TCDM_07866, Cilia- and flagella-associated protein 157 in Trypanosoma cruzi [V5BDP8]

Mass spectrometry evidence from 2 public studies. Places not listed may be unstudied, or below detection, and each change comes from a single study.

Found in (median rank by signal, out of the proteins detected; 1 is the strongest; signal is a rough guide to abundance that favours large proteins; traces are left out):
- cultured cells — no. 2000 of 3400 (2 studies, 1900 to 2100)
- cultured cells (Trypanosoma cruzi with Rattus norvegicus) — no. 1900 of 3100 (1 study)

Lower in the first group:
- metacyclic trypomastigotes vs epimastigotes — Trypanosoma cruzi Sylvio X10 metacyclic trypomastigotes purified from culture vs Trypanosoma cruzi Sylvio X10 epimastigotes from axenic culture — 2.7× (n=4)
- cell-derived trypomastigotes vs epimastigotes — Trypanosoma cruzi Sylvio X10 cell culture-derived trypomastigotes from infected H9-C2 cardiomyocyte cultures vs Trypanosoma cruzi Sylvio X10 epimastigotes from axenic culture — 2× (n=4)